**C1QL4 – Complement C1q-like protein 4 in Homo sapiens**

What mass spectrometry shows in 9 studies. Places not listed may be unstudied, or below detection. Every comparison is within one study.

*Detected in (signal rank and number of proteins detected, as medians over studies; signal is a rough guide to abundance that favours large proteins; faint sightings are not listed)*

* iPSC-derived dopaminergic neurons [#2900 of 8800 (1 study)]
* PNT1A cells [#3500 of 5300 (1 study)]
* iPSC-derived neuronal cells [#4600 of 7600 (1 study)]
* HAP1 cells [#5000 of 7800 (2 studies, 4100 to 5900)]
* Merkel cell carcinoma xenograft tumor (Homo sapiens with Mus musculus) [#6000 of 11000 (1 study)]

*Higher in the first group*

* human neural stem cells differentiated in culture for 14 days vs human neural stem cells in culture; 14 days of differentiation (PBS) vs undifferentiated: 5.3-fold (n=3)

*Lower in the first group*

* human HAP1 wild-type cells; IFNγ vs untreated: 1.6-fold (n=3)
* human HMC3 microglial cells; narciclasine (24 h) vs DMSO: 2.1-fold (n=3)
* human PC3 prostate cancer cells vs human RWPE-1 benign prostate epithelial cells; PC3 prostate cancer cells vs benign RWPE-1 cells, both in MEM: 1.5-fold (n=3)